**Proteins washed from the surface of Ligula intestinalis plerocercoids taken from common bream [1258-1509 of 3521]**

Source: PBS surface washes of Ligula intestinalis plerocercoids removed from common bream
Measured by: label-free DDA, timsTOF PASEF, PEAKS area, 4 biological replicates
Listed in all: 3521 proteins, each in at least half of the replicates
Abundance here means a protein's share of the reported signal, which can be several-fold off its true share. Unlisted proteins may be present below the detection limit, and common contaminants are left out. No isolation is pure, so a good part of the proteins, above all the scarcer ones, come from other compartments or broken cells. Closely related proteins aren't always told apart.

ALIX V-shaped domain-containing protein (DILT_LOCUS16700) from Dibothriocephalus latus	98 ppm
Dolichyl-diphosphooligosaccharide--protein glycosyltransferase 48 kDa subunit (R3I93_018753) from Phoxinus phoxinus	98 ppm, found in 3 of 4
Tether containing UBX domain for GLUT4 (ASPC1) from Schistocephalus solidus	98 ppm
40S ribosomal protein S27 (R3I93_008975) from Phoxinus phoxinus	97 ppm
SIS domain-containing protein (DILT_LOCUS3267) from Dibothriocephalus latus	97 ppm, found in 3 of 4
Uncharacterized protein (DILT_LOCUS10510) from Dibothriocephalus latus	97 ppm
Serine/threonine-protein phosphatase (PPIG) from Schistocephalus solidus	97 ppm
Nucleotidyl transferase domain-containing protein (DILT_LOCUS2820) from Dibothriocephalus latus	97 ppm, found in 3 of 4
Lipocalin/cytosolic fatty-acid binding domain-containing protein (R3I93_007487) from Phoxinus phoxinus	97 ppm, found in 3 of 4
Uncharacterized protein (DILT_LOCUS13577) from Dibothriocephalus latus	96 ppm, found in 3 of 4
Alpha-centractin (SSLN_LOCUS9372) from Schistocephalus solidus	96 ppm
MI domain-containing protein (DILT_LOCUS8810) from Dibothriocephalus latus	96 ppm
N-acetyl-D-glucosamine kinase (R3I93_000308) from Phoxinus phoxinus	96 ppm, found in 3 of 4
Medium-chain specific acyl-CoA dehydrogenase, mitochondrial (R3I93_007187) from Phoxinus phoxinus	96 ppm, found in 3 of 4
Acidic leucine-rich nuclear phosphoprotein 32 family member (R3I93_000613) from Phoxinus phoxinus	96 ppm
vesicle-fusing ATPase (TR124917) from Schistocephalus solidus	96 ppm
Transaldolase (R3I93_023103) from Phoxinus phoxinus	95 ppm
Eukaryotic peptide chain release factor subunit 1 (R3I93_021327) from Phoxinus phoxinus	95 ppm
cAMP-dependent protein kinase (TASK_LOCUS8303) from Taenia asiatica	95 ppm
40S ribosomal protein S9 (TTAC_LOCUS362) from Hydatigena taeniaeformis	95 ppm
Non-muscle caldesmon (R3I93_019358) from Phoxinus phoxinus	95 ppm
Cytosolic purine 5'-nucleotidase (TR124434) from Schistocephalus solidus	95 ppm, found in 3 of 4
Carboxymethylenebutenolidase homolog (R3I93_022073) from Phoxinus phoxinus	94 ppm, found in 2 of 4
Chloride intracellular channel protein (R3I93_011052) from Phoxinus phoxinus	94 ppm
Aspartate--tRNA ligase, cytoplasmic (EmuJ_000777100) from Echinococcus multilocularis	94 ppm, found in 2 of 4
V-type proton ATPase subunit G (R3I93_003595) from Phoxinus phoxinus	94 ppm
Proteasome subunit beta (R3I93_007475) from Phoxinus phoxinus	94 ppm
Cystatin domain-containing protein (R3I93_012626) from Phoxinus phoxinus	94 ppm
GST C-terminal domain-containing protein (DILT_LOCUS9040) from Dibothriocephalus latus	94 ppm, found in 3 of 4
F-actin-capping protein subunit beta (DILT_LOCUS9148) from Dibothriocephalus latus	94 ppm
Uncharacterized protein (DILT_LOCUS6593) from Dibothriocephalus latus	94 ppm
Cell division control protein 42 homolog (R3I93_020141) from Phoxinus phoxinus	93 ppm
Transforming growth factor-beta-induced protein ig-h3 (R3I93_015612) from Phoxinus phoxinus	93 ppm
10-formyltetrahydrofolate dehydrogenase (R3I93_019392) from Phoxinus phoxinus	93 ppm
Large ribosomal subunit protein uL22 (TR163437) from Schistocephalus solidus	92 ppm, found in 2 of 4
Uncharacterized protein (DILT_LOCUS16993) from Dibothriocephalus latus	92 ppm
60S ribosomal protein L27 (HDID_LOCUS3137) from Hymenolepis diminuta	92 ppm, found in 3 of 4
Immunoglobulin I-set domain protein (HNAJ_LOCUS8898) from Rodentolepis nana	92 ppm
Ras-related protein Rab-7a (R3I93_020968) from Phoxinus phoxinus	92 ppm
Aminoacyl-transfer RNA synthetases class-II family profile domain-containing protein (DILT_LOCUS6345) from Dibothriocephalus latus	92 ppm, found in 3 of 4
Serine/threonine-protein phosphatase (R3I93_004548) from Phoxinus phoxinus	92 ppm, found in 3 of 4
Calcium/calmodulin-dependent protein kinase type II alpha chain (KCC2A) from Schistocephalus solidus	92 ppm
Galectin (R3I93_004302) from Phoxinus phoxinus	92 ppm
Calcium-binding protein 39-like (CB39L) from Schistocephalus solidus	91 ppm, found in 3 of 4
Methylmalonyl-CoA epimerase (MCEE) from Schistocephalus solidus	91 ppm, found in 2 of 4
Protein kinase domain-containing protein (TR140325) from Schistocephalus solidus	91 ppm
Uncharacterized protein (DILT_LOCUS13330) from Dibothriocephalus latus	91 ppm
Eukaryotic translation initiation factor 3 subunit F (EIF3F) from Phoxinus phoxinus	91 ppm, found in 3 of 4
PUA domain-containing protein (DILT_LOCUS4679) from Dibothriocephalus latus	90 ppm, found in 3 of 4
PX domain-containing protein (R3I93_014777) from Phoxinus phoxinus	90 ppm, found in 3 of 4
TROVE domain-containing protein (DILT_LOCUS8086) from Dibothriocephalus latus	90 ppm, found in 3 of 4
Charged multivesicular body protein 4b (R3I93_014005) from Phoxinus phoxinus	90 ppm
Small ribosomal subunit protein uS13 (HDID_LOCUS256) from Hymenolepis diminuta	90 ppm
L-lactate dehydrogenase (LDHB) from Schistocephalus solidus	90 ppm
non-specific serine/threonine protein kinase (CSK2A) from Schistocephalus solidus	90 ppm, found in 3 of 4
Universal stress protein MJ0531 (Y531) from Schistocephalus solidus	90 ppm, found in 3 of 4
Prefoldin subunit 2 (SSLN_LOCUS9930) from Schistocephalus solidus	90 ppm
Peptidase S1 domain-containing protein (R3I93_004412) from Phoxinus phoxinus	90 ppm
UMP-CMP kinase (CMPK1) from Phoxinus phoxinus	90 ppm
mannose-1-phosphate guanylyltransferase (GMPPB) from Schistocephalus solidus	89 ppm, found in 3 of 4
Ras-related protein Rab-11A (DILT_LOCUS5153) from Dibothriocephalus latus	89 ppm, found in 3 of 4
Uncharacterized protein (DILT_LOCUS18629) from Dibothriocephalus latus	89 ppm
DDE Tnp4 domain-containing protein (SSLN_LOCUS9352) from Schistocephalus solidus	89 ppm, found in 3 of 4
Alpha-adducin (ADDA) from Schistocephalus solidus	89 ppm
60S ribosomal protein L7 (EGR_05184) from Echinococcus granulosus	89 ppm, found in 3 of 4
Fascin domain-containing protein (SSLN_LOCUS10981) from Schistocephalus solidus	89 ppm
CCHC-type domain-containing protein (R3I93_020779) from Phoxinus phoxinus	89 ppm
Myosin motor domain-containing protein (WMSIL1_LOCUS14203) from Hymenolepis diminuta	89 ppm, found in 3 of 4
60S ribosomal protein L7a (SSLN_LOCUS16316) from Schistocephalus solidus	89 ppm, found in 3 of 4
leucine--tRNA ligase (R3I93_014980) from Phoxinus phoxinus	88 ppm, found in 3 of 4
Heat shock cognate protein (EGR_06252) from Echinococcus granulosus	88 ppm
Delta-aminolevulinic acid dehydratase (B2BP39) from Pimephales promelas	88 ppm
IF rod domain-containing protein (R3I93_016533) from Phoxinus phoxinus	88 ppm
Syntaxin-binding protein 1 (SSLN_LOCUS4506) from Schistocephalus solidus	88 ppm, found in 3 of 4
RRM domain-containing protein (DILT_LOCUS6255) from Dibothriocephalus latus	88 ppm
Phosphate carrier protein, mitochondrial (DILT_LOCUS6891) from Dibothriocephalus latus	88 ppm, found in 3 of 4
protein-synthesizing GTPase (SSLN_LOCUS8338) from Schistocephalus solidus	88 ppm
protein-synthesizing GTPase (TR160623) from Schistocephalus solidus	88 ppm
Pyrimidine nucleoside phosphorylase C-terminal domain-containing protein (DILT_LOCUS2495) from Dibothriocephalus latus	88 ppm, found in 3 of 4
Aldehyde dehydrogenase domain-containing protein (DILT_LOCUS19306) from Dibothriocephalus latus	87 ppm
Eukaryotic translation initiation factor 3 subunit H (EIF3H) from Phoxinus phoxinus	87 ppm
Uncharacterized protein (DILT_LOCUS15502) from Dibothriocephalus latus	87 ppm
ADP-ribosylation factor (R3I93_008219) from Phoxinus phoxinus	87 ppm
V-type proton ATPase subunit E 1 (R3I93_022621) from Phoxinus phoxinus	87 ppm
Uncharacterized protein (DILT_LOCUS13477) from Dibothriocephalus latus	87 ppm
Isoaspartyl peptidase/L-asparaginase (R3I93_001567) from Phoxinus phoxinus	87 ppm, found in 3 of 4
26S proteasome non-ATPase regulatory subunit 12 (PSD12) from Schistocephalus solidus	87 ppm, found in 3 of 4
Filamin (DILT_LOCUS9978) from Dibothriocephalus latus	87 ppm
Beta-soluble NSF attachment protein (SSLN_LOCUS16039) from Schistocephalus solidus	87 ppm
Histone H2A (H2A) from Schistocephalus solidus	86 ppm
glucose-6-phosphate dehydrogenase (NADP(+)) (DILT_LOCUS15351) from Dibothriocephalus latus	86 ppm
ATP synthase subunit b (R3I93_013693) from Phoxinus phoxinus	86 ppm
glutamine--fructose-6-phosphate transaminase (isomerizing) (GFPT2) from Schistocephalus solidus	86 ppm, found in 3 of 4
Metalloendopeptidase (R3I93_000532) from Phoxinus phoxinus	86 ppm
Uncharacterized protein (DILT_LOCUS6332) from Dibothriocephalus latus	86 ppm
MyTH4 domain-containing protein (DILT_LOCUS2916) from Dibothriocephalus latus	86 ppm, found in 3 of 4
AAA+ ATPase domain-containing protein (DILT_LOCUS4865) from Dibothriocephalus latus	85 ppm
Ras-related protein Rab-7a (R3I93_014085) from Phoxinus phoxinus	85 ppm
glycine hydroxymethyltransferase (R3I93_010535) from Phoxinus phoxinus	85 ppm
Nuclear migration protein nudC (DILT_LOCUS6076) from Dibothriocephalus latus	85 ppm
Eukaryotic translation initiation factor 3 subunit M (EIF3M) from Phoxinus phoxinus	84 ppm, found in 3 of 4
Glutamyl/glutaminyl-tRNA synthetase class Ib catalytic domain-containing protein (DILT_LOCUS11967) from Dibothriocephalus latus	84 ppm, found in 3 of 4
Proteasome subunit beta (PSB2) from Schistocephalus solidus	84 ppm
Rho-related GTP-binding protein RhoG (R3I93_014792) from Phoxinus phoxinus	84 ppm, found in 3 of 4
Large ribosomal subunit protein uL2 (RL8) from Schistocephalus solidus	84 ppm, found in 3 of 4
Phosphatidylinositol transfer protein alpha isoform (R3I93_004259) from Phoxinus phoxinus	84 ppm
Actin-related protein 2/3 complex subunit 5 (R3I93_007058) from Phoxinus phoxinus	84 ppm
cAMP-dependent protein kinase (EGR_04421) from Echinococcus granulosus	83 ppm
Agmatinase (R3I93_019031) from Phoxinus phoxinus	83 ppm, found in 3 of 4
Surfeit locus protein 4 (R3I93_003513) from Phoxinus phoxinus	83 ppm, found in 3 of 4
MPN domain-containing protein (SSLN_LOCUS15049) from Schistocephalus solidus	83 ppm, found in 3 of 4
T-complex protein 1 subunit eta (DILT_LOCUS8649) from Dibothriocephalus latus	83 ppm, found in 3 of 4
Glutathione S-transferase omega (R3I93_012812) from Phoxinus phoxinus	83 ppm
Unconventional myosin-XV (MYO15) from Schistocephalus solidus	83 ppm, found in 3 of 4
mannose-6-phosphate isomerase (MPI) from Schistocephalus solidus	82 ppm
GMP reductase (GMPR) from Phoxinus phoxinus	82 ppm
Glycoside hydrolase family 3 C-terminal domain-containing protein (DILT_LOCUS14872) from Dibothriocephalus latus	81 ppm
40S ribosomal protein S8 (MCOS_LOCUS9510) from Mesocestoides corti	81 ppm
SHSP domain-containing protein (DILT_LOCUS11561) from Dibothriocephalus latus	81 ppm
40S ribosomal protein S21 (R3I93_018563) from Phoxinus phoxinus	81 ppm
Reticulon (R3I93_009692) from Phoxinus phoxinus	81 ppm, found in 3 of 4
Ribose-phosphate pyrophosphokinase 1 (R3I93_002877) from Phoxinus phoxinus	81 ppm
Proteasome subunit alpha type (SSLN_LOCUS14664) from Schistocephalus solidus	81 ppm
cGMP-dependent protein kinase (KGP1) from Schistocephalus solidus	81 ppm
Large ribosomal subunit protein eL6 (RL6) from Schistocephalus solidus	81 ppm, found in 3 of 4
Alpha-D-phosphohexomutase alpha/beta/alpha domain-containing protein (DILT_LOCUS10926) from Dibothriocephalus latus	81 ppm
UV excision repair protein RAD23 (DILT_LOCUS7087) from Dibothriocephalus latus	80 ppm, found in 3 of 4
Protein kinase domain-containing protein (SSLN_LOCUS8178) from Schistocephalus solidus	80 ppm
small monomeric GTPase (DILT_LOCUS9304) from Dibothriocephalus latus	80 ppm, found in 3 of 4
ADP-ribose pyrophosphatase (NUDT9) from Schistocephalus solidus	80 ppm
Transport and golgi organization 2 homolog (R3I93_002979) from Phoxinus phoxinus	80 ppm, found in 3 of 4
40S ribosomal protein S15a (TASK_LOCUS1411) from Taenia asiatica	80 ppm, found in 3 of 4
phenylalanine--tRNA ligase (SSLN_LOCUS14352) from Schistocephalus solidus	80 ppm
UBC core domain-containing protein (DILT_LOCUS12470) from Dibothriocephalus latus	80 ppm
Ubiquitin-activating enzyme E1 C-terminal domain-containing protein (DILT_LOCUS4096) from Dibothriocephalus latus	79 ppm, found in 3 of 4
60S ribosomal protein L31 (RL31) from Schistocephalus solidus	79 ppm, found in 3 of 4
small monomeric GTPase (R3I93_019685) from Phoxinus phoxinus	79 ppm
EF-hand domain-containing protein (TR96038) from Schistocephalus solidus	79 ppm
Peptidase S1 domain-containing protein (R3I93_014732) from Phoxinus phoxinus	79 ppm
F-actin-capping protein subunit beta (CAPZB) from Schistocephalus solidus	79 ppm
UDP-N-acetylglucosamine diphosphorylase (DILT_LOCUS13960) from Dibothriocephalus latus	79 ppm
Myosin motor domain-containing protein (DILT_LOCUS15050) from Dibothriocephalus latus	79 ppm
Malic enzyme (R3I93_009216) from Phoxinus phoxinus	79 ppm, found in 3 of 4
Interleukin enhancer binding factor 3 (R3I93_002249) from Phoxinus phoxinus	79 ppm
Large ribosomal subunit protein uL30 N-terminal eukaryotes domain-containing protein (DILT_LOCUS19765) from Dibothriocephalus latus	79 ppm, found in 3 of 4
Serotransferrin (R3I93_007009) from Phoxinus phoxinus	79 ppm, found in 3 of 4
Gelsolin-like domain-containing protein (DILT_LOCUS17925) from Dibothriocephalus latus	78 ppm, found in 2 of 4
K Homology domain-containing protein (DILT_LOCUS860) from Dibothriocephalus latus	78 ppm
PDZ domain-containing protein (DILT_LOCUS16100) from Dibothriocephalus latus	78 ppm, found in 3 of 4
non-specific serine/threonine protein kinase (PAK3) from Schistocephalus solidus	78 ppm
cystathionine gamma-lyase (DILT_LOCUS393) from Dibothriocephalus latus	78 ppm, found in 3 of 4
proton-translocating NAD(P)(+) transhydrogenase (R3I93_014533) from Phoxinus phoxinus	78 ppm
Calponin (R3I93_007152) from Phoxinus phoxinus	78 ppm
Aldehyde dehydrogenase domain-containing protein (DILT_LOCUS13258) from Dibothriocephalus latus	78 ppm
6-phosphogluconolactonase (6PGL) from Schistocephalus solidus	78 ppm
Charged multivesicular body protein 2a (CHM2A) from Schistocephalus solidus	78 ppm
Ribosomal protein L19 (HDID_LOCUS10850) from Hymenolepis diminuta	78 ppm, found in 3 of 4
non-specific serine/threonine protein kinase (SSLN_LOCUS5726) from Schistocephalus solidus	78 ppm, found in 3 of 4
exodeoxyribonuclease III (R3I93_019439) from Phoxinus phoxinus	78 ppm
Tudor domain-containing protein (DILT_LOCUS11666) from Dibothriocephalus latus	78 ppm, found in 3 of 4
Hypoxanthine phosphoribosyltransferase (R3I93_022192) from Phoxinus phoxinus	78 ppm
Glutaredoxin domain-containing protein (DILT_LOCUS641) from Dibothriocephalus latus	78 ppm
Coronin (TR162781) from Schistocephalus solidus	77 ppm
Translationally-controlled tumor protein homolog (TCTP) from Schistocephalus solidus	77 ppm
Glutathione S-transferase (R3I93_016679) from Phoxinus phoxinus	77 ppm, found in 3 of 4
IF rod domain-containing protein (R3I93_010211) from Phoxinus phoxinus	77 ppm
Uncharacterized protein (DILT_LOCUS7008) from Dibothriocephalus latus	77 ppm
Adenylosuccinate synthetase (R3I93_014702) from Phoxinus phoxinus	77 ppm
Importin N-terminal domain-containing protein (R3I93_000138) from Phoxinus phoxinus	77 ppm, found in 3 of 4
Eukaryotic translation initiation factor 4E (R3I93_013027) from Phoxinus phoxinus	77 ppm, found in 3 of 4
Protein NDRG2 (R3I93_001221) from Phoxinus phoxinus	77 ppm
Ribosomal_S17_N domain-containing protein (MCOS_LOCUS6511) from Mesocestoides corti	77 ppm, found in 3 of 4
40S ribosomal protein S11 (EGR_01636) from Echinococcus granulosus	77 ppm, found in 3 of 4
Ras-related protein Rab-1A (R3I93_005675) from Phoxinus phoxinus	76 ppm
Ubiquitin carboxyl-terminal hydrolase (SSLN_LOCUS8463) from Schistocephalus solidus	76 ppm
Receptor protein-tyrosine kinase (R3I93_006829) from Phoxinus phoxinus	76 ppm, found in 3 of 4
Geranylgeranyl transferase type-2 subunit alpha (PGTA) from Schistocephalus solidus	76 ppm
Inactive carboxypeptidase-like protein X2 (R3I93_013983) from Phoxinus phoxinus	76 ppm, found in 3 of 4
Dynein light chain (DILT_LOCUS10464) from Dibothriocephalus latus	76 ppm, found in 3 of 4
Uncharacterized protein (DILT_LOCUS8308) from Dibothriocephalus latus	76 ppm, found in 3 of 4
40S ribosomal protein S12 (RS12) from Schistocephalus solidus	76 ppm, found in 2 of 4
40S ribosomal protein S12 (DILT_LOCUS11065) from Dibothriocephalus latus	76 ppm, found in 2 of 4
WD_REPEATS_REGION domain-containing protein (SSLN_LOCUS7520) from Schistocephalus solidus	76 ppm, found in 3 of 4
Histidine kinase/HSP90-like ATPase domain-containing protein (R3I93_012257) from Phoxinus phoxinus	75 ppm, found in 3 of 4
Phosphatase PP2A regulatory subunit A/Splicing factor 3B subunit 1-like HEAT repeat domain-containing protein (R3I93_004137) from Phoxinus phoxinus	75 ppm, found in 3 of 4
Ribosomal protein eL8/eL30/eS12/Gadd45 domain-containing protein (R3I93_017710) from Phoxinus phoxinus	75 ppm, found in 3 of 4
Small ribosomal subunit protein uS14 (DILT_LOCUS6292) from Dibothriocephalus latus	75 ppm
Aldehyde dehydrogenase domain-containing protein (R3I93_001872) from Phoxinus phoxinus	75 ppm
PH domain-containing protein (R3I93_015348) from Phoxinus phoxinus	75 ppm
Glutamine--fructose-6-phosphate transaminase (isomerizing) (A0A183T9H4) from Schistocephalus solidus	75 ppm, found in 3 of 4
40S ribosomal protein S5 (RS5) from Schistocephalus solidus	75 ppm, found in 3 of 4
Proteasome subunit beta (R3I93_016288) from Phoxinus phoxinus	75 ppm
Class II aldolase/adducin N-terminal domain-containing protein (DILT_LOCUS14813) from Dibothriocephalus latus	74 ppm
Uncharacterized protein (DILT_LOCUS8449) from Dibothriocephalus latus	74 ppm, found in 3 of 4
UBC core domain-containing protein (R3I93_008112) from Phoxinus phoxinus	74 ppm
Calcium binding protein 39-like protein (R3I93_005863) from Phoxinus phoxinus	74 ppm
60S ribosomal protein L11 (DILT_LOCUS9618) from Dibothriocephalus latus	74 ppm, found in 3 of 4
ADP-ribosylation factor 6 (R3I93_011257) from Phoxinus phoxinus	73 ppm
Uncharacterized protein (DILT_LOCUS8800) from Dibothriocephalus latus	73 ppm, found in 3 of 4
UDP-N-acetylglucosamine diphosphorylase (TR117321) from Schistocephalus solidus	73 ppm
Propionate--CoA ligase (R3I93_018562) from Phoxinus phoxinus	73 ppm, found in 3 of 4
Protein transport protein SEC23 (DILT_LOCUS12168) from Dibothriocephalus latus	73 ppm, found in 3 of 4
Uncharacterized protein (TR122614) from Schistocephalus solidus	73 ppm, found in 3 of 4
60S ribosomal protein L7a (MCOS_LOCUS3417) from Mesocestoides corti	73 ppm, found in 3 of 4
Vacuolar protein-sorting-associated protein 25 (TR106695) from Schistocephalus solidus	73 ppm, found in 3 of 4
histidine--tRNA ligase (R3I93_015222) from Phoxinus phoxinus	73 ppm, found in 3 of 4
GDP-L-fucose synthase (R3I93_012277) from Phoxinus phoxinus	73 ppm
Myosin motor domain-containing protein (MCOS_LOCUS3330) from Mesocestoides corti	73 ppm
Vitelline membrane outer layer protein 1 homolog (R3I93_014236) from Phoxinus phoxinus	72 ppm, found in 3 of 4
Glutathione reductase (R3I93_015414) from Phoxinus phoxinus	72 ppm
Dehydrogenase E1 component domain-containing protein (DILT_LOCUS3498) from Dibothriocephalus latus	72 ppm, found in 2 of 4
Malate dehydrogenase, cytoplasmic (HDID_LOCUS6606) from Hymenolepis diminuta	72 ppm, found in 2 of 4
Malate dehydrogenase, cytoplasmic (WMSIL1_LOCUS8692) from Hymenolepis diminuta	72 ppm, found in 2 of 4
T-complex protein 1 subunit beta (TCPB) from Schistocephalus solidus	72 ppm
Elongator complex protein 2 (DILT_LOCUS2884) from Dibothriocephalus latus	72 ppm, found in 3 of 4
Vta1 C-terminal domain-containing protein (DILT_LOCUS960) from Dibothriocephalus latus	71 ppm, found in 3 of 4
RNA helicase (R3I93_020018) from Phoxinus phoxinus	71 ppm, found in 3 of 4
DUF1907 domain-containing protein (R3I93_003532) from Phoxinus phoxinus	71 ppm, found in 3 of 4
Uncharacterized protein (DILT_LOCUS14034) from Dibothriocephalus latus	71 ppm
Adenosine deaminase (DILT_LOCUS1660) from Dibothriocephalus latus	71 ppm, found in 3 of 4
Proteasome subunit beta (R3I93_014379) from Phoxinus phoxinus	71 ppm, found in 2 of 4
General vesicular transport factor p115 (R3I93_006174) from Phoxinus phoxinus	71 ppm, found in 3 of 4
Small nuclear ribonucleoprotein E (R3I93_020163) from Phoxinus phoxinus	71 ppm, found in 3 of 4
Thioredoxin-like protein 1 (TR22955) from Schistocephalus solidus	71 ppm
K Homology domain-containing protein (R3I93_004725) from Phoxinus phoxinus	71 ppm, found in 3 of 4
Proteasome activator complex subunit 3 (R3I93_018394) from Phoxinus phoxinus	71 ppm, found in 2 of 4
Proteasome activator complex subunit 3 (R3I93_018029) from Phoxinus phoxinus	71 ppm, found in 2 of 4
Calcium-binding protein (SM20) from Schistocephalus solidus	71 ppm, found in 2 of 4
Proteasome subunit alpha type-6 (EGR_06724) from Echinococcus granulosus	71 ppm
BAR domain-containing protein (DILT_LOCUS7779) from Dibothriocephalus latus	71 ppm, found in 3 of 4
HSP90 (hsp90) from Squalius carolitertii	71 ppm, found in 3 of 4
Uncharacterized protein (DILT_LOCUS13958) from Dibothriocephalus latus	70 ppm, found in 3 of 4
Kinesin-like protein (DILT_LOCUS7822) from Dibothriocephalus latus	70 ppm, found in 3 of 4
glutathione transferase (DHAR3) from Schistocephalus solidus	70 ppm
Protein SET (R3I93_013272) from Phoxinus phoxinus	70 ppm
Neurotrypsin (R3I93_018114) from Phoxinus phoxinus	70 ppm, found in 3 of 4
Myosin tail domain-containing protein (DILT_LOCUS12638) from Dibothriocephalus latus	70 ppm
ADF-H domain-containing protein (SSLN_LOCUS2229) from Schistocephalus solidus	70 ppm, found in 3 of 4
Proteasome subunit beta (DILT_LOCUS5175) from Dibothriocephalus latus	70 ppm
Malate dehydrogenase (MDHM) from Schistocephalus solidus	70 ppm
2-oxoglutarate dehydrogenase complex component E1 (R3I93_013997) from Phoxinus phoxinus	70 ppm
CSD domain-containing protein (DILT_LOCUS18668) from Dibothriocephalus latus	69 ppm, found in 3 of 4
Cytochrome c domain-containing protein (R3I93_009805) from Phoxinus phoxinus	69 ppm, found in 3 of 4
Troponin T type 3b (skeletal, fast) (R3I93_000505) from Phoxinus phoxinus	69 ppm, found in 3 of 4
Copper transport protein ATOX1 (R3I93_015625) from Phoxinus phoxinus	69 ppm, found in 3 of 4
Glutamate dehydrogenase (GDH) from Pseudaspius hakonensis	69 ppm, found in 3 of 4
Kynureninase (KYNU) from Phoxinus phoxinus	69 ppm, found in 3 of 4
Uncharacterized protein (DILT_LOCUS12015) from Dibothriocephalus latus	69 ppm
Carbonic anhydrase 2 (ca2) from Pseudaspius hakonensis	69 ppm
Cupin type-2 domain-containing protein (DILT_LOCUS15563) from Dibothriocephalus latus	69 ppm
Eukaryotic translation initiation factor 2 subunit 1 (TR98127) from Schistocephalus solidus	69 ppm
Olfactomedin-like domain-containing protein (R3I93_022678) from Phoxinus phoxinus	69 ppm